PA5134 Probable carboxyl-terminal protease, Pseudomonas aeruginosa

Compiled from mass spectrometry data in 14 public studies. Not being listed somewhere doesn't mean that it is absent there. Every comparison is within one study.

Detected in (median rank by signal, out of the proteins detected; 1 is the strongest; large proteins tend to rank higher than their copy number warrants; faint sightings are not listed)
• cultured cells (Pseudomonas aeruginosa with Pseudomonas phage WCHPA-P1): #130 of 3400 (1 study)
• cultured cells: #440 of 2800 (9 studies, middle half 370 to 760)
• cultured cells (Pseudomonas aeruginosa with Pseudomonas phage phiKZ): #490 of 3000 (2 studies, 400 to 570)
• intracellular in epithelial cells (Pseudomonas aeruginosa with Homo sapiens): #1000 of 4200 (1 study)

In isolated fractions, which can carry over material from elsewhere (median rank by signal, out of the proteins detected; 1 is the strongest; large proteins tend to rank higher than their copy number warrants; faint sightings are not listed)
• cultured cells, extracellular vesicles: #280 of 1500 (2 studies, 150 to 400)

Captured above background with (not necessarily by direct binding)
• probe-labelled, biotin-enriched proteins from Pseudomonas aeruginosa PAO1 cells | heme probe IW02 vs DMSO | 2.3-fold (n=4)